Arabidopsis thaliana MNS1 (Mannosyl-oligosaccharide 1,2-alpha-mannosidase MNS1)

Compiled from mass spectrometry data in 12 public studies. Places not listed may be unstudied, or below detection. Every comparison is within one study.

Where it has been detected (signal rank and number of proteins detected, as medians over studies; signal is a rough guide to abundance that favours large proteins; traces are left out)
• cell suspension culture: #1700 of 4800 (1 study)
• root: #2300 of 7600 (3 studies, 1900 to 2900)
• whole plant: #3400 of 10000 (1 study)
• seed: #3300 of 7800 (1 study)
• seedling: #3300 of 5000 (3 studies, 1200 to 4700)

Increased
• var1-1 mutant vs wild type, under cold stress at 12 °C, in whole Arabidopsis thaliana plants: 2.7-fold (n=3)
• nitrogen starvation vs control with nitrogen, in atg5 knockout, in Arabidopsis thaliana plants: 2.7-fold (n=4)
• nitrogen starvation vs control with nitrogen, in atg7 knockout, in Arabidopsis thaliana plants: 3-fold (n=4)
• nitrogen starvation vs control with nitrogen, in atg8 nine-gene mutant, in Arabidopsis thaliana plants: 3-fold (n=4)

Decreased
• imbibed (48 h) vs after-ripened seeds, monosomal fraction, in seeds of Arabidopsis thaliana accession Col-0: 3.7-fold (n=3)
• imbibed (48 h) vs after-ripened seeds, monosomal fraction, in seeds of Arabidopsis thaliana accession Cvi-0: 3.6-fold (n=3)
• 72 h white light vs 0 h (etiolated), in whole seedlings of Arabidopsis thaliana Col-0 grown 3 days in the dark: 1.8-fold (n=3)
• 96 h white light vs 0 h (etiolated), in whole seedlings of Arabidopsis thaliana Col-0 grown 3 days in the dark: 1.7-fold (n=3)